Title: Bacteroides thetaiotaomicron UDP-glucuronate decarboxylase (BT_1059)

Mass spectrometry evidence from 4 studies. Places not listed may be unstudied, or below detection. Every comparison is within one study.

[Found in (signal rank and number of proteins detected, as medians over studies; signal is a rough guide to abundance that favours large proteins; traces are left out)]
cultured cells (Bacteroides thetaiotaomicron with Agathobacter rectalis)	no. 1100 of 2000 (1 study)
cultured cells	no. 1100 of 2000 (3 studies, 1100 to 1500)

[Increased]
rokA (glucokinase) deletion vs wild type [whole cells of Bacteroides thetaiotaomicron VPI-5482]: 1.8-fold (n=5)

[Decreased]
bamH deletion vs wild type [total membrane fraction of Bacteroides thetaiotaomicron VPI-5482 cultured anaerobically in rich medium]: 1.8-fold (n=3)